Title: A0A1D5PCK3, ASPSCR1 tether for SLC2A4, UBX domain containing in Gallus gallus

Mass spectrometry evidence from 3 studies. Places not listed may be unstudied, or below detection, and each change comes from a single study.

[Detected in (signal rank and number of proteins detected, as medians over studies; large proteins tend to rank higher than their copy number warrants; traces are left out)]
  midbrain [rank 2100 of 5800 (1 study)]
  bursa of Fabricius (Gallus gallus with Reticuloendotheliosis virus) [rank 2700 of 5600 (1 study)]
  chondrogenic micromass culture [rank 3600 of 5900 (1 study)]